**SOD1 (Superoxide dismutase) in Felis catus**

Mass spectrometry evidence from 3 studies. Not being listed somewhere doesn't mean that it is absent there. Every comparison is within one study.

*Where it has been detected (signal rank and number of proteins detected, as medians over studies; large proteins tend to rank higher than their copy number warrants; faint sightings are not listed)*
• oocytes — rank 100 of 3200 (1 study)
• urine — rank 73 of 200 (1 study)
• heart — rank 160 of 530 (1 study)